Leaf proteome of an unstressed Brassica napus F1 hybrid (NJ4375 × MB1942) (1 to 226 of 679)

Leaves were taken from young oilseed rape plants of an F1 hybrid between the lines NJ4375 and MB1942, grown in half-strength Hoagland solution without added salt. The study uses this hybrid because it shows heterosis, meaning it tolerates salt stress better than either parent.

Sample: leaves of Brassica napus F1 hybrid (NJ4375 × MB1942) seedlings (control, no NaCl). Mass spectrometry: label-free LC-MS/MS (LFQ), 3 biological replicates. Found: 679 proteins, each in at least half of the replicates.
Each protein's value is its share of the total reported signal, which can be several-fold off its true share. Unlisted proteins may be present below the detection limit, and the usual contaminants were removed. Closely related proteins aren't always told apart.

D1L8M3 (ATP synthase subunit alpha(EC 3.6.3.14)): 53000 ppm; A0A078GN07 (Glyceraldehyde-3-phosphate dehydrogenase GAPA2(EC 1.2.1.13)): 46000 ppm; A0A078IAV5 (Oxygen-evolving enhancer protein 3-2): 41000 ppm; A0A078G944 (Photosystem I reaction center subunit II-1): 41000 ppm; A0A075M5B7 (Ribulose bisphosphate carboxylase small chain 1B(RuBisCO small subunit 1B) (EC 4.1.1.39)): 38000 ppm; A0A078JPL9 (Glyceraldehyde-3-phosphate dehydrogenase GAPB(EC 1.2.1.13)): 38000 ppm; A0A078FAG6 (Peptidyl-prolyl cis-trans isomerase CYP20-3): 38000 ppm; A0A078EH61 (Elongation factor Tu): 30000 ppm; A0A078DV80 (Ribulose bisphosphate carboxylase/oxygenase activase): 27000 ppm; A0A078D229 (Oxygen-evolving enhancer protein 1-1): 24000 ppm; Q71SX0 (Ribulose bisphosphate carboxylase large chain (RuBisCO large subunit) (EC 4.1.1.39)): 23000 ppm; A0A078HXC0 (Ferredoxin-dependent glutamate synthase 1 (EC 1.4.7.1)): 22000 ppm; A0A078HH45 (Phosphoglycolate phosphatase 1B(EC 3.1.3.18)): 20000 ppm; D1L8Q5 (Cytochrome b559 subunit alpha): 20000 ppm; A0A078FY57 (Cytochrome b6-f complex iron-sulfur subunit(EC 1.10.9.1)): 15000 ppm; A0A078I6L6 (ATP synthase subunit beta-3(EC 3.6.3.14)): 15000 ppm; D1L8U0 (Photosystem I iron-sulfur center (EC 1.97.1.12)): 14000 ppm; A0A078GUA1 (Thiamine thiazole synthase): 13000 ppm; A0A078HPN8 (Glutathione S-transferase DHAR1(EC 2.5.1.18)): 12000 ppm; A0A078E310 (Chloroplast stem-loop binding protein of 41 kDa b): 11000 ppm; A0A078GP33 (Chaperone protein ClpB3(ATP-dependent Clp protease ATP-binding subunit ClpB homolog 3)): 9600 ppm.
A0A078HM70 (ATP synthase subunit beta(EC 3.6.3.14)): 9400 ppm, seen in 2 of 3; A0A078GBR6 (Cytochrome b6-f complex iron-sulfur subunit): 9400 ppm; A0A078HBB1 (Chlorophyll a-b binding protein): 9400 ppm; A0A078DER5 (Chlorophyll a-b binding protein CP26): 9000 ppm; A0A078HQX2 (Uridylyltransferase-like protein): 8800 ppm; A0A078CFR4 (2-Cys peroxiredoxin BAS1-like): 7800 ppm, seen in 2 of 3; A0A078FKR0 (SQD1): 6800 ppm; A0A078HR87 (Photosystem I reaction center subunit PSI-N, chloroplast, putative / PSI-N, putative (PSAN)): 6700 ppm; A0A078DIH4 (Elongation factor 1-alpha): 6300 ppm; A0A075M9F1 (Ribule bisphphate carboxylase small chain): 6200 ppm; A0A078GTU7 (Thioredoxin superfamily protein): 6000 ppm; A0A078DNG8 (Chlorophyll a-b binding protein CP26): 5800 ppm; A0A078DJ04 (Chloroplast stem-loop binding protein of 41 kDa a): 5500 ppm; A0A078HY18 (Ferredoxin--NADP reductase, leaf isozyme 2(EC 1.18.1.2)): 4800 ppm; A0A078JMY8 (1-Cys peroxiredoxin PER1 (EC 1.11.1.15)): 4700 ppm; A0A078EKV8 (Probable lactoylglutathione lyase): 4600 ppm; Q42624 (Glutamine synthetase, chloroplastic): 4400 ppm; Q9XFW3 (Malate dehydrogenase 2, glyoxysomal): 4400 ppm; Q9M462 (Glucose-1-phosphate adenylyltransferase small subunit, chloroplastic): 4300 ppm; A0A078DQX4 (ATP synthase gamma chain 1(F-ATPase gamma subunit 1)): 4200 ppm; A0A078JZC4 (Myrosinase 1): 4100 ppm.
D1L8Q1 (Cytochrome f): 4100 ppm; Q6YSN4 (ATP synthase subunit alpha): 4000 ppm; A0A078EJB3: 4000 ppm; A0A078G0R3 (Ferredoxin--NADP reductase, leaf isozyme 1(EC 1.18.1.2)): 3900 ppm; A0A078GPA8 (Photosystem I reaction center subunit III(PSI-F)): 3800 ppm; A0A078HJV7 (Formate--tetrahydrofolate ligase (EC 6.3.4.3)): 3800 ppm; A0A078ICG7 (Thioredoxin superfamily protein): 3700 ppm, seen in 2 of 3; A0A078GLA7 (Protein MET1): 3600 ppm; A0A078HZT1 (Mitochondrial dicarboxylate/tricarboxylate transporter DTC): 3600 ppm; A0A078D269 (Bifunctional inhibitor/lipid-transfer protein/seed storage 2S albumin superfamily protein): 3500 ppm; A0A078J5B2 (Thioredoxin M2(AtTrxm2)): 3400 ppm; A0A078IDN6 (Peptidyl-prolyl cis-trans isomerase CYP19-1 (EC 5.2.1.8)): 3200 ppm; A0A078HLT6 (ATP-dependent Clp protease proteolytic subunit 4(EC 3.4.21.92)): 3200 ppm, seen in 2 of 3; A0A078HCR0 (Oleosin-B3-like protein): 3200 ppm; Q42386 (Protein COLD-REGULATED 15B): 2900 ppm, seen in 2 of 3; A0A078J638 (Aminotransferase like protein): 2900 ppm; A0A0F6MY86 (Magnesium-chelatase subunit ChlI-1(Mg-chelatase subunit I-1) (EC 6.6.1.1)): 2900 ppm; A0A078DAB3 (GDP-mannose 3,5-epimerase GDP-Man 3,5-epimerase): 2700 ppm; A0A078EU32 (NAD(P)-linked oxidoreductase superfamily protein): 2700 ppm; Q43395 (Cysteine protease inhibitor WSCP (AtWSCP)): 2600 ppm; A0A078FEB8 (Uncharacterized protein At5g02240): 2500 ppm.
A0A078FC13 (Tyrosine transaminase family protein): 2500 ppm; A0A078GQJ3 (60S ribosomal protein L17-1): 2400 ppm, seen in 2 of 3; A0A078IFV3 (10 kDa chaperonin 2): 2400 ppm; A0A078FFZ8 (Fructose-bisphosphate aldolase 8, cytosolic(EC 4.1.2.13)): 2400 ppm; A0A078IGE2 (Elongation factor Tu(EF-Tu)): 2400 ppm; A0A078FUJ1 (Probable plastid-lipid-associated protein 1): 2300 ppm; A0A078EAC4 (Eukaryotic aspartyl protease family protein): 2300 ppm; A0A078IYV7 (V-type proton ATPase subunit B3): 2200 ppm; Q9ZP29 (Fructose-1,6-bisphosphatase): 2200 ppm; A0A078BTF3 (Lipoxygenase 2): 2100 ppm; A0A078IJU5 (Serine hydroxymethyltransferase 1 (EC 2.1.2.1)): 2100 ppm; A0A078DB19 (50S ribosomal protein L12-1): 2000 ppm; A0A078HZT2 (Glutamate--glyoxylate aminotransferase 2): 1900 ppm; A0A078FXM1 (Cysteine synthase/chromoplastic (EC 2.5.1.47)): 1900 ppm; A0A078HH70 (Disease resistance protein (CC-NBS-LRR class) family): 1900 ppm; A0A078IG58 (Transketolase-2): 1900 ppm; A0A078F4R9 (50S ribosomal protein L4): 1900 ppm; A0A078IB90 (Adenylate kinase 1): 1900 ppm; A0A078GM45 (Glycine--tRNA ligase1 (EC 6.1.1.14)): 1900 ppm; C3S7H3 (Probable peroxygenase 3 (EC 1.11.2.3)): 1800 ppm; A0A078FU45 (Fructose-bisphosphate aldolase (EC 4.1.2.13)): 1800 ppm.
A0A078EL46 (CDP-diacylglycerol--inositol 3-phosphatidyltransferase 1): 1800 ppm; A0A078IMT1 (40S ribosomal protein S16-3): 1700 ppm, seen in 2 of 3; A0A078HH74 (Ferredoxin--nitrite reductase(NiR) (EC 1.7.7.1)): 1600 ppm; A0A078I8Z6 (Chlorophyll a-b binding protein 4(LHCI type III CAB-4)): 1600 ppm; A0A078J7N7 (Elongation factor 1-delta 1 (EF-1-delta 1)): 1600 ppm; A0A078HP93 (Putative alpha-xylosidase 2 (EC 3.2.1.177)): 1600 ppm; A0A078CNC7 (Chlorophyll a-b binding protein): 1600 ppm; D1L8P4 (ATP synthase epsilon chain): 1600 ppm; A0A078EZW2 (Ribulose bisphosphate carboxylase/oxygenase activase): 1600 ppm; A0A078G9N9 (Chloroplast thylakoid lumen protein): 1500 ppm; A0A078HL04 (Peptidyl-prolyl cis-trans isomerase (EC 5.2.1.8)): 1500 ppm; A0A078G525 (Ribulose bisphosphate carboxylase/oxygenase activase): 1500 ppm; A0A078IPH5 (20 kDa chaperonin (Ch-CPN10)): 1500 ppm; A0A078D3X6 (Protein THYLAKOID FORMATION 1,): 1500 ppm, seen in 2 of 3; A0A078ISK0 (F9L1.8 protein): 1400 ppm, seen in 2 of 3; A0A078IK98 (Serine hydroxymethyltransferase 4 (EC 2.1.2.1)): 1400 ppm; A0A078C8P7 (Thioredoxin-like protein): 1400 ppm; A0A078D4R9 (Glutathione S-transferase U6): 1400 ppm; A0A078EYK8 (50S ribosomal protein L5): 1400 ppm; A0A078JYL0 (50S ribosomal protein L6(Protein EMBRYO DEFECTIVE 2394)): 1400 ppm; A0A078IY82 (Heat shock protein 21): 1400 ppm.
A0A078JEK3 (SOUL heme-binding family protein): 1400 ppm; A0A078DKW5 (NAD(P)-linked oxidoreductase superfamily protein): 1400 ppm; A0A078HBD2 (Nucleoid-associated protein At2g24020(Suppressor of tic40 protein 2)): 1300 ppm; A0A078FS01 (Triosephosphate isomerase): 1300 ppm; A0A078HUE6 (60S ribosomal protein L7-2): 1300 ppm; A0A078EAG1 (Alpha-glucan phosphorylase 2): 1300 ppm; A0A078FDP4 (Glucose-6-phosphate isomerase 1(GPI 1) (EC 5.3.1.9)): 1200 ppm; A0A078C3P2 (ADP,ATP carrier protein 2): 1200 ppm; A0A078FRZ0 (Dihydrolipoamide succinyltransferase): 1200 ppm; A0A078JLI7 (Photosystem I reaction center subunit VI-2(PSI-H1)): 1200 ppm, seen in 2 of 3; A0A078H9L4 (Cysteine protease RD19A (EC 3.4.22.-)): 1200 ppm, seen in 2 of 3; D1L8M7 (30S ribosomal protein S2): 1200 ppm; A0A078DL01 (Photosystem II repair protein PSB27-H1): 1100 ppm, seen in 2 of 3; A0A078DM31 (ATP-dependent Clp protease proteolytic subunit 5): 1100 ppm; A0A078EIW9 (2-Cys peroxiredoxin BAS1): 1100 ppm; A0A078HC82 (Monodehydroascorbate reductase (EC 1.6.5.4)): 1100 ppm; A0A078J4F3 (Photosystem I chlorophyll a/b-binding protein 3-1): 1100 ppm; A0A078HDR3 (Translationally-controlled tumor protein 1 (TCTP1)): 1100 ppm; O48563 (Probable mediator of RNA polymerase II transcription subunit 37e): 1100 ppm; A0A078C236 (Germin-like protein subfamily 3 member 3): 1000 ppm; A0A078E9N5 (ATP-dependent zinc metalloprotease FTSH 5): 1000 ppm.
A0A078IL52 (40S ribosomal protein Sa-1 (Laminin receptor homolog) (p40)): 990 ppm; A0A078IA62 (Mediator of RNA polymerase II transcription subunit 37f (Heat shock 70 kDa protein 12)): 990 ppm; A0A078EDU3: 980 ppm; A0A078FAA0 (Oxygen-evolving enhancer protein 2-1(OEE2)): 960 ppm; A0A078H5Q9 (ATP-citrate synthase beta chain protein 2 (ATP-citrate synthase B-2) (EC 2.3.3.8)): 940 ppm; A0A078JI07 (Phosphomethylethanolamine N-methyltransferase (EC 2.1.1.-)): 940 ppm; A0A078GBY1 (Glutathione S-transferase F9): 900 ppm; A0A078I3L6 (Isopropyl malate isomerase large subunit 1): 890 ppm, seen in 2 of 3; A0A078J602 (Thylakoid soluble phosphoprotein): 890 ppm; A0A078JA26 (Acid phosphatase-like protein): 880 ppm; A0A078J6J2 (Fructose-1,6-bisphosphatase): 880 ppm; A0A078E320 (Glutathione S-transferase F8): 870 ppm, seen in 2 of 3; A0A078DWY1 (50S ribosomal protein L11): 870 ppm, seen in 2 of 3; A0A078IQZ7 (60S ribosomal protein L31-3): 840 ppm, seen in 2 of 3; A0A078E141 (L-ascorbate peroxidase 1): 820 ppm; A0A078I3N7 (Chlorophyll a-b binding protein CP29.2): 820 ppm; A0A078GEC9 (Presequence protease 1): 810 ppm; A0A078FEH0 (Probable alpha-amylase 2 (EC 3.2.1.1)): 810 ppm; A0A078EE37 (Thylakoid soluble phosphoprotein): 800 ppm; Q93Y50 (Acetyl Co-enzyme a carboxylase biotin carboxylase subunit): 800 ppm; A0A078FC93 (Eukaryotic initiation factor 4A-1 (EC 3.6.4.13)): 790 ppm.
A0A078DKM4 (23.6 kDa heat shock protein): 790 ppm, seen in 2 of 3; A0A078H0T9 (Cysteine synthase): 790 ppm, seen in 2 of 3; A0A078I043 (Geranylgeranyl diphosphate reductase(EC 1.3.1.83)): 780 ppm; A0A078JS81 (Dimethylallyl, adenosine tRNA methylthiotransferase): 770 ppm; A0A078GW61 (1,2-dihydroxy-3-keto-5-methylthiopentene dioxygenase (EC 1.13.11.54)): 750 ppm; A0A078CGH1 (Asparagine--tRNA ligase): 750 ppm; A0A078JGT8 (Phosphoglucomutase(PGM) (EC 5.4.2.2)): 750 ppm; A0A078I1G7 (Cysteine synthase C1): 740 ppm; A0A078JAA1 (Calcium sensing receptor): 740 ppm; A0A078DC67 (Chaperone protein ClpC1): 730 ppm; A0A078G5R0 (Aldehyde dehydrogenase 11A3): 730 ppm; A0A078JIF1 (Chaperone protein dnaJ 3): 720 ppm; A0A078IUF6 (4-hydroxy-3-methylbut-2-en-1-yl diphosphate synthase (EC 1.17.7.1)): 710 ppm; A0A078JF18 (Uncharacterized protein At2g37660): 710 ppm; A0A078CEH0 (Annexin D1): 710 ppm; A0A078EBY3 (Putative receptor-interacting protein): 700 ppm; A0A078JR49 (Cytochrome c oxidase subunit 5b-1): 700 ppm, seen in 2 of 3; A0A078IR76 (S-adenosyl-L-methionine-dependent methyltransferases superfamily protein): 680 ppm, seen in 2 of 3; Q85WB7 (Glutamate-1-semialdehyde 2,1-aminomutase, chloroplastic): 680 ppm; A0A078GDF5 (Protein LATE FLOWERING): 660 ppm; A0A078EE81 (17.4 kDa class I heat shock protein): 650 ppm.
P93063 (GDSL esterase/lipase): 640 ppm; A0A078DXN2 (Bifunctional D-cysteine desulfhydrase/1-aminocyclopropane-1-carboxylate deaminase): 640 ppm; A0A078JZQ5 (Starch synthase 2 (AtSS2) (EC 2.4.1.21)): 630 ppm; Q6LD03 (Calmodulin 5): 630 ppm; D1L8S4 (50S ribosomal protein L14): 630 ppm; A0A078H7Q2 (3-ketoacyl-acyl carrier protein synthase I): 630 ppm; A0A078DNA5 (Proteasome subunit alpha type-7-B): 620 ppm; A0A078HI48 (Thioredoxin M1(AtTrxm1)): 620 ppm; A0A078EEA8 (Probable carotenoid cleavage dioxygenase 4): 620 ppm; D1L8U3 (NAD(P)H-quinone oxidoreductase subunit I(EC 1.6.5.-)): 610 ppm; A0A078FVK7 (Valine--tRNA ligase 2 (EC 6.1.1.9)): 600 ppm; A0A078JH01 (Profilin-5): 590 ppm; A0A078H6F3 (BnaA10g12030D protein): 580 ppm; A0A078IEQ7 (Glutamine synthetase): 560 ppm, seen in 2 of 3; A0A078C0M4 (Leucine aminopeptidase 2): 560 ppm; A0A078J0S8 (Probable cinnamyl alcohol dehydrogenase 9 (AtCAD9) (EC 1.1.1.195)): 550 ppm; A0A078GVZ3 (Tubulin alpha-6 chain): 550 ppm; A0A078E340 (Peroxidase 12 Atperox P12): 550 ppm; A0A078FQZ9 (40S ribosomal protein S18): 550 ppm; A0A078CIY2 (60S acidic ribosomal protein family): 540 ppm; A0A078FUV8 (Malate dehydrogenase 1 (EC 1.1.1.37)): 530 ppm.
A0A078GH13 (40S ribosomal protein S3-2): 520 ppm; A0A078HKX7 (Glutathione S-transferase U17(EC 2.5.1.18)): 520 ppm; A0A078IA67 (40S ribosomal protein S5-1): 520 ppm; A0A078C4S3 (40S ribosomal protein S4-1): 510 ppm; A0A078JSD2 (Photosystem I subunit l): 510 ppm, seen in 2 of 3; A0A078CSV9 (Eukaryotic aspartyl protease family protein): 500 ppm; A0A078FV38 (Chlorophyll a-b binding protein 3): 490 ppm, seen in 2 of 3; Q8S4V9 (Glutathione peroxidase 7): 490 ppm; A0A078DVT2 (Chaperonin CPN60): 490 ppm; A0A078CIE5 (Chlorophyll a-b binding protein CP29.3): 490 ppm; A0A078FGD5 (Dihydrolipoyllysine-residue acetyltransferase component 5 of pyruvate dehydrogenase complex(EC 2.3.1.12)): 490 ppm; A0A078BXJ1 (Probable glucan endo-1,3-beta-glucosidase BG3 (EC 3.2.1.39)): 490 ppm; Q2EGT6 (Glutathione S-transferase U20 (AtGSTU20) (EC 2.5.1.18)): 490 ppm; A0A078GR87 (Peroxiredoxin IIF): 480 ppm; A0A078C4U0 (Ketol-acid reductoisomerase): 480 ppm, seen in 2 of 3; A0A078I782 (50S ribosomal protein L12-2(CL12-B)): 470 ppm; A0A078EI59 (Delta-aminolevulinic acid dehydratase 1): 470 ppm; A0A078FJM7 (Eukaryotic aspartyl protease family protein(Nucleoid DNA-binding-like protein)): 460 ppm; A0A078BV89 (Serine carboxypeptidase-like 29): 450 ppm, seen in 2 of 3; A0A078DEX3 (60S ribosomal protein L9-1): 450 ppm; A0A078JFL2 (Chlorophyllide a oxygenase): 440 ppm.
A0A078FUA5 (20 kDa chaperonin): 440 ppm; C0KJK7 (Growth-regulating factor 9): 440 ppm, seen in 2 of 3; A0A078J0K8 (Calvin cycle protein CP12-1(CP12 domain-containing protein 1)): 440 ppm; A0A078I296 (Photosystem I chlorophyll a/b-binding protein 2): 440 ppm; A0A078BZH8 (CBS domain-containing protein CBSX3): 440 ppm; A0A078G9S1 (Thylakoid lumenal 19 kDa protein(P19)): 430 ppm; A0A078J8R8 (At3g47520 protein): 420 ppm; A0A078FIZ0 (Alcohol dehydrogenase class-3 (EC 1.1.1.1)): 420 ppm; A0A078EBE4 (Thylakoid lumenal protein TL20.3): 420 ppm; A0A078GF67 (Calvin cycle protein CP12-2(CP12 domain-containing protein 2)): 410 ppm; Q39336 (Small ribosomal subunit protein RACK1): 410 ppm; A0A078C8R1 (Glutathione reductase): 410 ppm; A0A078DKB8 (Transketolase-1): 400 ppm; A0A078DI11 (26S proteasome regulatory subunit 8 homolog A): 400 ppm; A0A078H0D9 (Aminomethyltransferase(EC 2.1.2.10)): 400 ppm, seen in 2 of 3; A0A078EM60 (L-ascorbate peroxidase 5): 390 ppm.

The most abundant proteins are photosynthetic: ATP synthase subunits, chloroplast glyceraldehyde-3-phosphate dehydrogenase (GAPA2, GAPB), oxygen-evolving enhancer proteins, photosystem I subunits, the RuBisCO small chain and RuBisCO activase. The RuBisCO large chain ranks lower than would be expected for a leaf, which more likely reflects how peptides were assigned to protein groups than a true shortage.